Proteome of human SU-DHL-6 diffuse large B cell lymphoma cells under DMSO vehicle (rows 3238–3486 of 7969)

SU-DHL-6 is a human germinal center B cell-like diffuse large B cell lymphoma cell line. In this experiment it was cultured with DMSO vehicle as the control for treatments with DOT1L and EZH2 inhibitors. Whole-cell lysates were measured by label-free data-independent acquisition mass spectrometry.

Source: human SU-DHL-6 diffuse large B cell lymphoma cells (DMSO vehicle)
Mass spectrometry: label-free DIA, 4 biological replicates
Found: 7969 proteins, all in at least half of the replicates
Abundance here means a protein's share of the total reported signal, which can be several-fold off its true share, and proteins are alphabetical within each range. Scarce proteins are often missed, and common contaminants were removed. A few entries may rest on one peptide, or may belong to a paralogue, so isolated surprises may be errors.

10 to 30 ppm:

| symbol | accession | description |
| --- | --- | --- |
| AAAS | Q9NRG9 | Aladin |
| ABT1 | Q9ULW3 | Activator of basal transcription 1 |
| ACBD3 | Q9H3P7 | Golgi resident protein GCP60 |
| ACSL1 | P33121 | Long-chain-fatty-acid--CoA ligase 1 |
| ACTR1B | P42025 | Beta-centractin |
| ACY1 | Q03154 | Aminoacylase-1 |
| ADGRE5/ADGRE2 | P48960 | Adhesion G protein-coupled receptor E5 |
| AK6 | Q9Y3D8 | Adenylate kinase isoenzyme 6 |
| AKAP17A | Q02040 | A-kinase anchor protein 17A |
| AKAP8L | Q9ULX6 | A-kinase anchor protein 8-like |
| AKAP9 | Q99996 | A-kinase anchor protein 9 |
| ALDH3A2 | P51648 | Aldehyde dehydrogenase family 3 member A2 |
| AP4E1 | Q9UPM8 | AP-4 complex subunit epsilon-1 |
| APIP | Q96GX9 | Methylthioribulose-1-phosphate dehydratase |
| ARL14EP | Q8N8R7 | ARL14 effector protein |
| ARL2BP | Q9Y2Y0 | ADP-ribosylation factor-like protein 2-binding protein |
| ASPSCR1 | Q9BZE9 | Tether containing UBX domain for GLUT4 |
| B4GALT1 | P15291 | Beta-1,4-galactosyltransferase 1 |
| BACH2 | Q9BYV9 | Transcription regulator protein BACH2 |
| BAG1 | Q99933 | BAG family molecular chaperone regulator 1 |
| BLM | P54132 | RecQ-like DNA helicase BLM |
| BMS1 | Q14692 | Ribosome biogenesis protein BMS1 homolog |
| BNIP1 | Q12981 | Vesicle transport protein SEC20 |
| BOLA3 | Q53S33 | BolA-like protein 3 |
| BPTF | Q12830 | Nucleosome-remodeling factor subunit BPTF |
| BTAF1 | O14981 | TATA-binding protein-associated factor 172 |
| C2orf49 | Q9BVC5 | Ashwin |
| C5orf22 | Q49AR2 | UPF0489 protein C5orf22 |
| CASP1 | P29466 | Caspase-1 |
| CCS | O14618 | Copper chaperone for superoxide dismutase |
| CD19 | P15391 | B-lymphocyte antigen CD19 |
| CDC45 | O75419 | Cell division control protein 45 homolog |
| CDIP1 | Q9H305 | Cell death-inducing p53-target protein 1 |
| CDK5 | Q00535 | Cyclin-dependent kinase 5 |
| CDK5RAP3 | Q96JB5 | CDK5 regulatory subunit-associated protein 3 |
| CDYL | Q9Y232 | Chromodomain Y-like protein |
| CEBPZ | Q03701 | CCAAT/enhancer-binding protein zeta |
| CHD3 | Q12873 | Chromodomain-helicase-DNA-binding protein 3 |
| CHMP3 | Q9Y3E7 | Charged multivesicular body protein 3 |
| CHMP7 | Q8WUX9 | Charged multivesicular body protein 7 |
| CHP1 | Q99653 | Calcineurin B homologous protein 1 |
| CISD2 | Q8N5K1 | CDGSH iron-sulfur domain-containing protein 2 |
| CLIP2 | Q9UDT6 | CAP-Gly domain-containing linker protein 2 |
| CMTR1 | Q8N1G2 | Cap-specific mRNA (nucleoside-2'-O-)-methyltransferase 1 |
| CNOT10 | Q9H9A5 | CCR4-NOT transcription complex subunit 10 |
| COG2 | Q14746 | Conserved oligomeric Golgi complex subunit 2 |
| COLGALT1 | Q8NBJ5 | Procollagen galactosyltransferase 1 |
| CPT1A | P50416 | Carnitine O-palmitoyltransferase 1, liver isoform |
| CPT2 | P23786 | Carnitine O-palmitoyltransferase 2, mitochondrial |
| CRTC3 | Q6UUV7 | CREB-regulated transcription coactivator 3 |
| CTSA | P10619 | Lysosomal protective protein |
| CYB561D2 | O14569 | Transmembrane reductase CYB561D2 |
| DAAM1 | Q9Y4D1 | Disheveled-associated activator of morphogenesis 1 |
| DHPS | P49366 | Deoxyhypusine synthase |
| DOCK10 | Q96BY6 | Dedicator of cytokinesis protein 10 |
| DOCK11 | Q5JSL3 | Dedicator of cytokinesis protein 11 |
| DUSP11 | O75319 | RNA/RNP complex-1-interacting phosphatase |
| DVL2/DVL3 | O14641 | Segment polarity protein dishevelled homolog DVL-2 |
| DYNC1LI2 | O43237 | Cytoplasmic dynein 1 light intermediate chain 2 |
| EEF1AKMT4/EEF1AKMT4-ECE2 | P0DPD7 | EEF1A lysine methyltransferase 4 |
| EEFSEC | P57772 | Selenocysteine-specific elongation factor |
| EIF1/EIF1B | P41567 | Eukaryotic translation initiation factor 1 |
| EMC7 | Q9NPA0 | Endoplasmic reticulum membrane protein complex subunit 7 |
| EMC8 | O43402 | ER membrane protein complex subunit 8 |
| EPHB4 | P54760 | Ephrin type-B receptor 4 |
| ERAL1 | O75616 | GTPase Era, mitochondrial |
| ERG28 | Q9UKR5 | Ergosterol biosynthetic protein 28 homolog |
| ESF1 | Q9H501 | ESF1 homolog |
| ESS2 | Q96DF8 | Splicing factor ESS-2 homolog |
| EXOC7 | Q9UPT5 | Exocyst complex component 7 |
| FADD | Q13158 | FAS-associated death domain protein |
| FADS1 | O60427 | Acyl-CoA (8-3)-desaturase |
| FAM32A | Q9Y421 | Protein FAM32A |
| FAM98B | Q52LJ0 | Protein FAM98B |
| FIBP | O43427 | Acidic fibroblast growth factor intracellular-binding protein |
| FNTA | P49354 | Protein farnesyltransferase/geranylgeranyltransferase type-1 subunit alpha |
| FTO | Q9C0B1 | Alpha-ketoglutarate-dependent dioxygenase FTO |
| FUNDC2 | Q9BWH2 | FUN14 domain-containing protein 2 |
| GAK | O14976 | Cyclin-G-associated kinase |
| GALNT1 | Q10472 | Polypeptide N-acetylgalactosaminyltransferase 1 |
| GCC2 | Q8IWJ2 | GRIP and coiled-coil domain-containing protein 2 |
| GCLM | P48507 | Glutamate--cysteine ligase regulatory subunit |
| GINS2 | Q9Y248 | DNA replication complex GINS protein PSF2 |
| GOLGB1 | Q14789 | Golgin subfamily B member 1 |
| GOLIM4 | O00461 | Golgi integral membrane protein 4 |
| GSN | P06396 | Gelsolin |
| GTF3C4 | Q9UKN8 | General transcription factor 3C polypeptide 4 |
| HDAC7 | Q8WUI4 | Histone deacetylase 7 |
| HEXB | P07686 | Beta-hexosaminidase subunit beta |
| HMGN2 | P05204 | Non-histone chromosomal protein HMG-17 |
| HSH2D | Q96JZ2 | Hematopoietic SH2 domain-containing protein |
| IKBKG | Q9Y6K9 | NF-kappa-B essential modulator |
| IMP3 | Q9NV31 | U3 small nucleolar ribonucleoprotein protein IMP3 |
| ING4 | Q9UNL4 | Inhibitor of growth protein 4 |
| INPPL1 | O15357 | Phosphatidylinositol 3,4,5-trisphosphate 5-phosphatase 2 |
| IREB2 | P48200 | Iron-responsive element-binding protein 2 |
| JADE3 | Q92613 | Protein Jade-3 |
| KHDC4 | Q7Z7F0 | KH homology domain-containing protein 4 |
| KMT2D | O14686 | Histone-lysine N-methyltransferase 2D |
| KYAT3 | Q6YP21 | Kynurenine--oxoglutarate transaminase 3 |
| LAGE3 | Q14657 | EKC/KEOPS complex subunit LAGE3 |
| LAMTOR2 | Q9Y2Q5 | Ragulator complex protein LAMTOR2 |
| LDB1/LDB2 | Q86U70 | LIM domain-binding protein 1 |
| LDLR | P01130 | Low-density lipoprotein receptor |
| LEMD2 | Q8NC56 | LEM domain-containing protein 2 |
| LLPH | Q9BRT6 | Protein LLP homolog |
| MAGED1 | Q9Y5V3 | Melanoma-associated antigen D1 |
| MAVS | Q7Z434 | Mitochondrial antiviral-signaling protein |
| MBD2 | Q9UBB5 | Methyl-CpG-binding domain protein 2 |
| MDP1 | Q86V88 | Magnesium-dependent phosphatase 1 |
| MED15 | Q96RN5 | Mediator of RNA polymerase II transcription subunit 15 |
| METTL16 | Q86W50 | RNA N(6)-adenosine-methyltransferase METTL16 |
| MFN2 | O95140 | Mitofusin-2 |
| MIX23 | Q4VC31 | Protein MIX23 |
| MMAB | Q96EY8 | Corrinoid adenosyltransferase MMAB |
| MOB2 | Q70IA6 | MOB kinase activator 2 |
| MON2 | Q7Z3U7 | Protein MON2 homolog |
| MORF4L2 | Q15014 | Mortality factor 4-like protein 2 |
| MRPL12 | P52815 | Large ribosomal subunit protein bL12m |
| MRPL46 | Q9H2W6 | Large ribosomal subunit protein mL46 |
| MRPL54 | Q6P161 | Large ribosomal subunit protein mL54 |
| MRPS24 | Q96EL2 | Small ribosomal subunit protein uS3m |
| MRRF | Q96E11 | Ribosome-recycling factor, mitochondrial |
| MTX2 | O75431 | Metaxin-2 |
| MYO1D | O94832 | Unconventional myosin-Id |
| MYO9B | Q13459 | Unconventional myosin-IXb |
| NARS2 | Q96I59 | Asparaginyl-tRNA synthetase |
| NCAPD3 | P42695 | Condensin-2 complex subunit D3 |
| NCEH1 | Q6PIU2 | Neutral cholesterol ester hydrolase 1 |
| NDC1 | Q9BTX1 | Nucleoporin NDC1 |
| NDUFA7 | O95182 | NADH dehydrogenase [ubiquinone] 1 alpha subcomplex subunit 7 |
| NIPSNAP2 | O75323 | Protein NipSnap homolog 2 |
| NME7 | Q9Y5B8 | Nucleoside diphosphate kinase homolog 7 |
| NOA1 | Q8NC60 | Nitric oxide-associated protein 1 |
| NOP9 | Q86U38 | Nucleolar protein 9 |
| NOPCHAP1 | Q8N5I9 | NOP protein chaperone 1 |
| NPC2 | P61916 | NPC intracellular cholesterol transporter 2 |
| NRAS | P01111 | GTPase NRas |
| NT5DC1 | Q5TFE4 | 5'-nucleotidase domain-containing protein 1 |
| NUDT15 | Q9NV35 | Nucleotide triphosphate diphosphatase NUDT15 |
| NUP88 | Q99567 | Nuclear pore complex protein Nup88 |
| OSBPL8 | Q9BZF1 | Oxysterol-binding protein-related protein 8 |
| OSBPL9 | Q96SU4 | Oxysterol-binding protein-related protein 9 |
| OSTC | Q9NRP0 | Oligosaccharyltransferase complex subunit OSTC |
| P4HA1 | P13674 | Prolyl 4-hydroxylase subunit alpha-1 |
| PAPOLG | Q9BWT3 | Poly(A) polymerase gamma |
| PARD3 | Q8TEW0 | Partitioning defective 3 homolog |
| PEX16 | Q9Y5Y5 | Peroxisomal membrane protein PEX16 |
| PGM3 | O95394 | Phosphoacetylglucosamine mutase |
| PI4KA | P42356 | Phosphatidylinositol 4-kinase alpha |
| PLEKHA2 | Q9HB19 | Pleckstrin homology domain-containing family A member 2 |
| PLEKHO1 | Q53GL0 | Pleckstrin homology domain-containing family O member 1 |
| PLSCR1 | O15162 | Phospholipid scramblase 1 |
| PODXL | O00592 | Podocalyxin |
| POLDIP2 | Q9Y2S7 | Polymerase delta-interacting protein 2 |
| POLR2D | O15514 | DNA-directed RNA polymerase II subunit RPB4 |
| POLR2I | P36954 | DNA-directed RNA polymerase II subunit RPB9 |
| POLR3A | O14802 | DNA-directed RNA polymerase III subunit RPC1 |
| POLR3B | Q9NW08 | DNA-directed RNA polymerase III subunit RPC2 |
| POP1 | Q99575 | Ribonucleases P/MRP protein subunit POP1 |
| PPCS | Q9HAB8 | Phosphopantothenate--cysteine ligase |
| PPM1F | P49593 | Protein phosphatase 1F |
| PPM1H | Q9ULR3 | Protein phosphatase 1H |
| PPP1R9B | Q96SB3 | Neurabin-2 |
| PPP4R3B | Q5MIZ7 | Serine/threonine-protein phosphatase 4 regulatory subunit 3B |
| PRKAA1/PRKAA2 | Q13131 | 5'-AMP-activated protein kinase catalytic subunit alpha-1 |
| PRKAR2A | P13861 | cAMP-dependent protein kinase type II-alpha regulatory subunit |
| PRPF39 | Q86UA1 | Pre-mRNA-processing factor 39 |
| PSMD5 | Q16401 | 26S proteasome non-ATPase regulatory subunit 5 |
| PSMG3 | Q9BT73 | Proteasome assembly chaperone 3 |
| PTTG1IP | P53801 | Pituitary tumor-transforming gene 1 protein-interacting protein |
| PUS1 | Q9Y606 | Pseudouridylate synthase 1 homolog |
| QPCTL | Q9NXS2 | Glutaminyl-peptide cyclotransferase-like protein |
| RALGAPB | Q86X10 | Ral GTPase-activating protein subunit beta |
| RAMAC/RAMACL | Q9BTL3 | RNA guanine-N7 methyltransferase activating subunit |
| RBIS | Q8N0T1 | Ribosomal biogenesis factor |
| RCOR1/RCOR3 | Q9UKL0 | REST corepressor 1 |
| RDH13 | Q8NBN7 | Retinol dehydrogenase 13 |
| RELT | Q969Z4 | Tumor necrosis factor receptor superfamily member 19L |
| RIOX2 | Q8IUF8 | Ribosomal oxygenase 2 |
| RMI1 | Q9H9A7 | RecQ-mediated genome instability protein 1 |
| RPP25L | Q8N5L8 | Ribonuclease P protein subunit p25-like protein |
| RRAGC/RRAGD | Q9HB90 | Ras-related GTP-binding protein C |
| S1PR4 | O95977 | Sphingosine 1-phosphate receptor 4 |
| SAMD1 | Q6SPF0 | Sterile alpha motif domain-containing protein 1 |
| SAP130 | Q9H0E3 | Histone deacetylase complex subunit SAP130 |
| SAP30 | O75446 | Histone deacetylase complex subunit SAP30 |
| SCD5 | Q86SK9 | Stearoyl-CoA desaturase 5 |
| SDF4 | Q9BRK5 | 45 kDa calcium-binding protein |
| SEPSECS | Q9HD40 | O-phosphoseryl-tRNA(Sec) selenium transferase |
| SERINC3 | Q13530 | Serine incorporator 3 |
| SERPINE2 | P07093 | Glia-derived nexin |
| SFXN2 | Q96NB2 | Sideroflexin-2 |
| SLC12A2 | P55011 | Solute carrier family 12 member 2 |
| SNIP1 | Q8TAD8 | Smad nuclear-interacting protein 1 |
| SNX4 | O95219 | Sorting nexin-4 |
| SPEN | Q96T58 | Msx2-interacting protein |
| STX2 | P32856 | Syntaxin-2 |
| STX5 | Q13190 | Syntaxin-5 |
| STXBP5 | Q5T5C0 | Syntaxin-binding protein 5 |
| SYNE2 | Q8WXH0 | Nesprin-2 |
| SYPL1 | Q16563 | Synaptophysin-like protein 1 |
| TBC1D24 | Q9ULP9 | TBC1 domain family member 24 |
| TCF4 | P15884 | Transcription factor 4 |
| TEX264 | Q9Y6I9 | Testis-expressed protein 264 |
| TGOLN2 | O43493 | Trans-Golgi network integral membrane protein 2 |
| THOC5 | Q13769 | THO complex subunit 5 |
| THUMPD3 | Q9BV44 | tRNA (guanine(6)-N(2))-methyltransferase THUMP3 |
| TIMELESS | Q9UNS1 | Protein timeless homolog |
| TMEM14C | Q9P0S9 | Transmembrane protein 14C |
| TMEM192 | Q8IY95 | Transmembrane protein 192 |
| TOM1 | O60784 | Target of Myb1 membrane trafficking protein |
| TRAF2 | Q12933 | TNF receptor-associated factor 2 |
| TRAFD1 | O14545 | TRAF-type zinc finger domain-containing protein 1 |
| TRAPPC11 | Q7Z392 | Trafficking protein particle complex subunit 11 |
| TRAPPC12 | Q8WVT3 | Trafficking protein particle complex subunit 12 |
| TRAPPC4 | Q9Y296 | Trafficking protein particle complex subunit 4 |
| TRAPPC5 | Q8IUR0 | Trafficking protein particle complex subunit 5 |
| TRIM41 | Q8WV44 | E3 ubiquitin-protein ligase TRIM41 |
| TRMT13 | Q9NUP7 | tRNA:m(4)X modification enzyme TRM13 homolog |
| TSEN2 | Q8NCE0 | tRNA-splicing endonuclease subunit Sen2 |
| TTC19 | Q6DKK2 | Tetratricopeptide repeat protein 19, mitochondrial |
| TTC4 | O95801 | Tetratricopeptide repeat protein 4 |
| TUBGCP5 | Q96RT8 | Gamma-tubulin complex component 5 |
| TUT1 | Q9H6E5 | Speckle targeted PIP5K1A-regulated poly(A) polymerase |
| TWF1 | Q12792 | Twinfilin-1 |
| TXLNG | Q9NUQ3 | Gamma-taxilin |
| TXNRD2 | Q9NNW7 | Thioredoxin reductase 2, mitochondrial |
| UBE2G2 | P60604 | Ubiquitin-conjugating enzyme E2 G2 |
| UBE2J1 | Q9Y385 | Ubiquitin-conjugating enzyme E2 J1 |
| UNC13D | Q70J99 | Protein unc-13 homolog D |
| UNC93B1 | Q9H1C4 | Protein unc-93 homolog B1 |
| USP15 | Q9Y4E8 | Ubiquitin carboxyl-terminal hydrolase 15 |
| USP47 | Q96K76 | Ubiquitin carboxyl-terminal hydrolase 47 |
| USP8 | P40818 | Ubiquitin carboxyl-terminal hydrolase 8 |
| UTP11 | Q9Y3A2 | Probable U3 small nucleolar RNA-associated protein 11 |
| UTP25 | Q68CQ4 | U3 small nucleolar RNA-associated protein 25 homolog |
| VAC14 | Q08AM6 | Protein VAC14 homolog |
| VPS33B | Q9H267 | Vacuolar protein sorting-associated protein 33B |
| VPS36 | Q86VN1 | Vacuolar protein-sorting-associated protein 36 |
| VPS41 | P49754 | Vacuolar protein sorting-associated protein 41 homolog |
| WAC | Q9BTA9 | WW domain-containing adapter protein with coiled-coil |
| WASH3P/WASH2P | C4AMC7 | Putative WAS protein family homolog 3 |
| WDR70 | Q9NW82 | WD repeat-containing protein 70 |
| WIZ | O95785 | Protein Wiz |
| XPO6 | Q96QU8 | Exportin-6 |
| YEATS4 | O95619 | YEATS domain-containing protein 4 |
| YTHDF3 | Q7Z739 | YTH domain-containing family protein 3 |
| ZNF574 | Q6ZN55 | Zinc finger protein 574 |